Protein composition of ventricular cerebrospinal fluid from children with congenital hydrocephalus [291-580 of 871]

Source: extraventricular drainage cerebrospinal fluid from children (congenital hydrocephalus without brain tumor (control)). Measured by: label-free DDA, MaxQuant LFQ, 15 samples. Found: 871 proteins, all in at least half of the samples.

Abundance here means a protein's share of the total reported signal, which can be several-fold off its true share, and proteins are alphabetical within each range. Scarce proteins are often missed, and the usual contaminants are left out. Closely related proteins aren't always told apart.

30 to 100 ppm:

| gene | description |
| --- | --- |
| ADGRB2 | Adhesion G protein-coupled receptor B2 |
| AEBP1 | Adipocyte enhancer-binding protein 1 |
| ALDOC | Fructose-bisphosphate aldolase C |
| APCS | Serum amyloid P-component |
| APOB | Apolipoprotein B-100 |
| APOL1 | Apolipoprotein L1 |
| APOM | Apolipoprotein M |
| ATP6AP2 | Renin receptor |
| ATRN | Attractin |
| AXL | Tyrosine-protein kinase receptor UFO |
| BPNT2 | Golgi-resident adenosine 3',5'-bisphosphate 3'-phosphatase |
| C16orf89 | UPF0764 protein C16orf89 |
| C4BPA | C4b-binding protein alpha chain |
| CALM3/CALM2/CALM1 | Calmodulin-3 |
| CAMK2A | Calcium/calmodulin-dependent protein kinase type II subunit alpha |
| CAT | Catalase |
| CD109 | CD109 antigen |
| CD59 | CD59 glycoprotein |
| CDH4 | Cadherin-4 |
| CDH6 | Cadherin-6 |
| CDH8 | Cadherin-8 |
| CFHR1 | Complement factor H-related protein 1 |
| CFL1 | Cofilin-1 |
| CNTRL | Centriolin |
| COL3A1 | Collagen alpha-1(III) chain |
| COLEC12 | Collectin-12 |
| COTL1 | Coactosin-like protein |
| CPB2 | Carboxypeptidase B2 |
| CPVL | Probable serine carboxypeptidase CPVL |
| CRP | C-reactive protein |
| CTBS | Di-N-acetylchitobiase |
| CTSL | Procathepsin L |
| CTSZ | Cathepsin Z |
| DCC | Netrin receptor DCC |
| DPP7 | Dipeptidyl peptidase 2 |
| ENDOD1 | Endonuclease domain-containing 1 protein |
| ENO2 | Gamma-enolase |
| FBLN5 | Fibulin-5 |
| FTH1 | Ferritin heavy chain |
| GAP43 | Neuromodulin |
| GGH | Gamma-glutamyl hydrolase |
| GNPTG | N-acetylglucosamine-1-phosphotransferase subunit gamma |
| GSTP1 | Glutathione S-transferase P |
| GUCY2C | Guanylyl cyclase C |
| H4C1 | Histone H4 |
| HEXA | Beta-hexosaminidase subunit alpha |
| HSPA8 | Heat shock cognate 71 kDa protein |
| HTRA1 | Serine protease HTRA1 |
| IGFBP4 | Insulin-like growth factor-binding protein 4 |
| IGFBP5 | Insulin-like growth factor-binding protein 5 |
| IGHG4 | Immunoglobulin heavy constant gamma 4 |
| IGHV1-18 | Immunoglobulin heavy variable 1-18 |
| IGHV1-3 | Immunoglobulin heavy variable 1-3 |
| IGHV1-69D | Immunoglobulin heavy variable 1-69D |
| IGHV1-8 | Immunoglobulin heavy variable 1-8 |
| IGHV3-15 | Immunoglobulin heavy variable 3-15 |
| IGHV3-49 | Immunoglobulin heavy variable 3-49 |
| IGHV3-72 | Immunoglobulin heavy variable 3-72 |
| IGHV6-1 | Immunoglobulin heavy variable 6-1 |
| IGKV1-5 | Immunoglobulin kappa variable 1-5 |
| IGKV1-6 | Immunoglobulin kappa variable 1-6 |
| IGKV1D-39/IGKV1-39 | Immunoglobulin kappa variable 1D-39 |
| IGLV1-40 | Immunoglobulin lambda variable 1-40 |
| IGLV1-51 | Immunoglobulin lambda variable 1-51 |
| IGLV3-10 | Immunoglobulin lambda variable 3-10 |
| IGLV3-19 | Immunoglobulin lambda variable 3-19 |
| IGLV6-57 | Immunoglobulin lambda variable 6-57 |
| IGLV7-43 | Immunoglobulin lambda variable 7-43 |
| IGLV8-61 | Immunoglobulin lambda variable 8-61 |
| IGSF8 | Immunoglobulin superfamily member 8 |
| ISLR | Immunoglobulin superfamily containing leucine-rich repeat protein |
| JCHAIN | Immunoglobulin J chain |
| KLKB1 | Plasma kallikrein |
| LBP | Lipopolysaccharide-binding protein |
| LDHA | L-lactate dehydrogenase A chain |
| LGMN | Legumain |
| LRRC4B | Leucine-rich repeat-containing protein 4B |
| LYNX1 | Ly-6/neurotoxin-like protein 1 |
| LYVE1 | Lymphatic vessel endothelial hyaluronic acid receptor 1 |
| MACF1 | Microtubule-actin cross-linking factor 1, isoforms 1/2/3/4/5 |
| MAN2A1 | Alpha-mannosidase 2 |
| MARCKS | Myristoylated alanine-rich C-kinase substrate |
| MCAM | Cell surface glycoprotein MUC18 |
| MDH1 | Malate dehydrogenase, cytoplasmic |
| MSN | Moesin |
| MYH9 | Myosin-9 |
| NECTIN1 | Nectin-1 |
| NEGR1 | Neuronal growth regulator 1 |
| NFASC | Neurofascin |
| NPTX1 | Neuronal pentraxin-1 |
| NPY | Pro-neuropeptide Y |
| OLFML3 | Olfactomedin-like protein 3 |
| OMG | Oligodendrocyte-myelin glycoprotein |
| OPCML | Opioid-binding protein/cell adhesion molecule |
| PARK7 | Parkinson disease protein 7 |
| PGK1 | Phosphoglycerate kinase 1 |
| PLXNB2 | Plexin-B2 |
| PODXL2 | Podocalyxin-like protein 2 |
| POMGNT1 | Protein O-linked-mannose beta-1,2-N-acetylglucosaminyltransferase 1 |
| PPFIA2 | Liprin-alpha-2 |
| PPIB | Peptidyl-prolyl cis-trans isomerase B |
| PRAP1 | Proline-rich acidic protein 1 |
| PRCP | Lysosomal Pro-X carboxypeptidase |
| PTPRF | Receptor-type tyrosine-protein phosphatase F |
| PTPRG | Receptor-type tyrosine-protein phosphatase gamma |
| PTPRN | Receptor-type tyrosine-protein phosphatase-like N |
| QPCT | Glutaminyl-peptide cyclotransferase |
| RARRES2 | Retinoic acid receptor responder protein 2 |
| ROBO1 | Roundabout homolog 1 |
| SAA1 | Serum amyloid A-1 protein |
| SDF4 | 45 kDa calcium-binding protein |
| SELENBP1 | Methanethiol oxidase |
| SERPINA5 | Plasma serine protease inhibitor |
| SIAE | Sialate O-acetylesterase |
| SIRPA/SIRPB1 | Tyrosine-protein phosphatase non-receptor type substrate 1 |
| SLITRK1 | SLIT and NTRK-like protein 1 |
| SOD2 | Superoxide dismutase [Mn], mitochondrial |
| SPON1 | Spondin-1 |
| THBS1 | Thrombospondin-1 |
| TKT | Transketolase |
| TNR | Tenascin-R |
| TNXB | Tenascin-X |
| TUBA1C/TUBA1B/TUBA1A/… | Tubulin alpha-1C chain |
| TXN | Thioredoxin |
| YWHAB | 14-3-3 protein beta/alpha |
| YWHAE | 14-3-3 protein epsilon |

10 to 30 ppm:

| symbol | name |
| --- | --- |
| A0A0G2JRQ6 | Ig-like domain-containing protein |
| ADAM22 | Disintegrin and metalloproteinase domain-containing protein 22 |
| ADAMTS4 | A disintegrin and metalloproteinase with thrombospondin motifs 4 |
| AGA | N(4)-(beta-N-acetylglucosaminyl)-L-asparaginase |
| AHI1 | Jouberin |
| AK1 | Adenylate kinase isoenzyme 1 |
| AP2B1 | AP-2 complex subunit beta |
| ARHGDIB | Rho GDP-dissociation inhibitor 2 |
| B4GALT1 | Beta-1,4-galactosyltransferase 1 |
| BCHE | Cholinesterase |
| BLVRB | Flavin reductase (NADPH) |
| C1QTNF5 | Complement C1q tumor necrosis factor-related protein 5 |
| C1RL | Complement C1r subcomponent-like protein |
| CA2 | Carbonic anhydrase 2 |
| CADM2 | Cell adhesion molecule 2 |
| CANT1 | Soluble calcium-activated nucleotidase 1 |
| CCK | Cholecystokinin |
| CCL14 | C-C motif chemokine 14 |
| CD163 | Scavenger receptor cysteine-rich type 1 protein M130 |
| CD99 | CD99 antigen |
| CDH11 | Cadherin-11 |
| CELSR2 | Cadherin EGF LAG seven-pass G-type receptor 2 |
| CHIT1 | Chitotriosidase-1 |
| CKB | Creatine kinase B-type |
| CLSTN3 | Calsyntenin-3 |
| CNTFR | Ciliary neurotrophic factor receptor subunit alpha |
| CNTNAP2 | Contactin-associated protein-like 2 |
| CNTNAP4 | Contactin-associated protein-like 4 |
| CPN1 | Carboxypeptidase N catalytic chain |
| CPQ | Carboxypeptidase Q |
| CSF1 | Macrophage colony-stimulating factor 1 |
| CSTB | Cystatin-B |
| CTSC | Dipeptidyl peptidase 1 |
| CTSF | Cathepsin F |
| CTSH | Pro-cathepsin H |
| CXADR | Coxsackievirus and adenovirus receptor |
| CXCL16 | C-X-C motif chemokine 16 |
| DMD | Dystrophin |
| DRAXIN | Draxin |
| DSC2 | Desmocollin-2 |
| DSP | Desmoplakin |
| ECM2 | Extracellular matrix protein 2 |
| EEF1A1/EEF1A1P5 | Elongation factor 1-alpha 1 |
| EFCAB14 | EF-hand calcium-binding domain-containing protein 14 |
| EFEMP2 | EGF-containing fibulin-like extracellular matrix protein 2 |
| EFNB2 | Ephrin-B2 |
| ESAM | Endothelial cell-selective adhesion molecule |
| EXTL2 | Exostosin-like 2 |
| F10 | Coagulation factor X |
| FABP5 | Fatty acid-binding protein 5 |
| FCGR3A | Low affinity immunoglobulin gamma Fc region receptor III-A |
| FKBP1A | Peptidyl-prolyl cis-trans isomerase FKBP1A |
| FUCA2 | Plasma alpha-L-fucosidase |
| GALNT2 | Polypeptide N-acetylgalactosaminyltransferase 2 |
| GDA | Guanine deaminase |
| GDI1 | Rab GDP dissociation inhibitor alpha |
| GOT2 | Aspartate aminotransferase, mitochondrial |
| GPC1 | Glypican-1 |
| GPI | Glucose-6-phosphate isomerase |
| GPR37 | Prosaposin receptor GPR37 |
| H2BC13/H2BC14/H2BC15/… | Histone H2B type 1-L |
| HABP2 | Factor VII-activating protease |
| HEPH | Hephaestin |
| HEXB | Beta-hexosaminidase subunit beta |
| HPR | Haptoglobin-related protein |
| HSP90AA1 | Heat shock protein HSP 90-alpha |
| HSPA6/HSPA7 | Heat shock 70 kDa protein 6 |
| HYOU1 | Hypoxia up-regulated protein 1 |
| ICAM2 | Intercellular adhesion molecule 2 |
| ICAM5 | Intercellular adhesion molecule 5 |
| ICOSLG | ICOS ligand |
| IDS | Iduronate 2-sulfatase |
| IGFBP3 | Insulin-like growth factor-binding protein 3 |
| IGHV1-2 | Immunoglobulin heavy variable 1-2 |
| IGHV1-24 | Immunoglobulin heavy variable 1-24 |
| IGHV1-46 | Immunoglobulin heavy variable 1-46 |
| IGKV1-13/IGKV1D-13 | Immunoglobulin kappa variable 1-13 |
| IGKV1-27 | Immunoglobulin kappa variable 1-27 |
| IGKV2-28/IGKV2D-28 | Immunoglobulin kappa variable 2-28 |
| IGKV2-30/IGKV2D-30 | Immunoglobulin kappa variable 2-30 |
| IGLV2-11 | Immunoglobulin lambda variable 2-11 |
| IGLV2-18 | Immunoglobulin lambda variable 2-18 |
| IGLV5-45/IGLV5-39 | Immunoglobulin lambda variable 5-45 |
| IGLV9-49 | Immunoglobulin lambda variable 9-49 |
| IL6ST | Interleukin-6 receptor subunit beta |
| ISLR2 | Immunoglobulin superfamily containing leucine-rich repeat protein 2 |
| ITM2B | Integral membrane protein 2B |
| KIAA1549L | KIAA1549 like |
| LAMP1 | Lysosome-associated membrane glycoprotein 1 |
| LCAT | Phosphatidylcholine-sterol acyltransferase |
| LGALS1 | Galectin-1 |
| LINGO1 | Leucine-rich repeat and immunoglobulin-like domain-containing nogo receptor-interacting protein 1 |
| LRP1 | Prolow-density lipoprotein receptor-related protein 1 |
| MAN1A1 | Mannosyl-oligosaccharide 1,2-alpha-mannosidase IA |
| MAN2A2 | Alpha-mannosidase 2x |
| MASP1 | Mannan-binding lectin serine protease 1 |
| MCFD2 | Multiple coagulation factor deficiency protein 2 |
| MFAP4 | Microfibril-associated glycoprotein 4 |
| MGAT1 | Alpha-1,3-mannosyl-glycoprotein 2-beta-N-acetylglucosaminyltransferase |
| MIF | Macrophage migration inhibitory factor |
| MINPP1 | Multiple inositol polyphosphate phosphatase 1 |
| MMP9 | Matrix metalloproteinase-9 |
| MMRN2 | Multimerin-2 |
| MSLN | Mesothelin |
| MST1 | Hepatocyte growth factor-like protein |
| NEB | Nebulin |
| NPPC | C-type natriuretic peptide |
| NPTX2 | Neuronal pentraxin-2 |
| NRP1 | Neuropilin-1 |
| NUTF2 | Nuclear transport factor 2 |
| NXPH1 | Neurexophilin-1 |
| OAF | Out at first protein homolog |
| OLFM1 | Noelin |
| OMD | Osteomodulin |
| PCDH1 | Protocadherin-1 |
| PCDHGC3 | Protocadherin gamma-C3 |
| PCMT1 | Protein-L-isoaspartate(D-aspartate) O-methyltransferase |
| PDGFA | Platelet-derived growth factor subunit A |
| PDGFB | Platelet-derived growth factor subunit B |
| PDIA3 | Protein disulfide-isomerase A3 |
| PDYN | Proenkephalin-B |
| PGD | 6-phosphogluconate dehydrogenase, decarboxylating |
| PLD3 | 5'-3' exonuclease PLD3 |
| PPIC | Peptidyl-prolyl cis-trans isomerase C |
| PRDX1 | Peroxiredoxin-1 |
| PRDX6 | Peroxiredoxin-6 |
| PRKCSH | Glucosidase 2 subunit beta |
| PROC | Vitamin K-dependent protein C |
| PROCR | Endothelial protein C receptor |
| PRRT3 | Proline-rich transmembrane protein 3 |
| PTPRJ | Receptor-type tyrosine-protein phosphatase eta |
| PTPRR | Receptor-type tyrosine-protein phosphatase R |
| RELN | Reelin |
| RGMB | Repulsive guidance molecule B |
| RNASE1 | Ribonuclease pancreatic |
| RNASE2 | Non-secretory ribonuclease |
| RNASE4 | Ribonuclease 4 |
| RNASE6 | Ribonuclease K6 |
| S100A11 | Protein S100-A11 |
| S100A6 | Protein S100-A6 |
| SCN3B | Sodium channel regulatory subunit beta-3 |
| SDCBP | Syntenin-1 |
| SELL | L-selectin |
| SEMA4B | Semaphorin-4B |
| SERPINB6 | Serpin B6 |
| SERPINE2 | Glia-derived nexin |
| SH3BGRL3 | SH3 domain-binding glutamic acid-rich-like protein 3 |
| SHBG | Sex hormone-binding globulin |
| SLC39A10 | Zinc transporter ZIP10 |
| SMOC1 | SPARC-related modular calcium-binding protein 1 |
| SORCS3 | VPS10 domain-containing receptor SorCS3 |
| SPOCK1 | Testican-1 |
| SPOCK2 | Testican-2 |
| ST6GAL2 | Beta-galactoside alpha-2,6-sialyltransferase 2 |
| STMN1 | Stathmin |
| TAGLN2 | Transgelin-2 |
| TCN2 | Transcobalamin-2 |
| TMSB10 | Thymosin beta-10 |
| TPM3 | Tropomyosin alpha-3 chain |
| TREM2 | Triggering receptor expressed on myeloid cells 2 |
| TRIM33 | E3 ubiquitin-protein ligase TRIM33 |
| VSIG4 | V-set and immunoglobulin domain-containing protein 4 |
| VSTM2B | V-set and transmembrane domain-containing protein 2B |
| YWHAG | 14-3-3 protein gamma |